HBMP 16:0_16:0_18:1

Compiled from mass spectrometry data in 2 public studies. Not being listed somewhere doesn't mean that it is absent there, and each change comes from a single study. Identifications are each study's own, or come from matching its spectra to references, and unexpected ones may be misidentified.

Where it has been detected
• brown adipose tissue (Mus musculus) | 1 study

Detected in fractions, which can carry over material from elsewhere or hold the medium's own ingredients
• skeletal muscle, mitochondria (Mus musculus) | 1 study

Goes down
• Fads2 knockout vs wild type, in brown adipose tissue of 8-10 week old male C57BL/6J mice: 7-fold (n=3)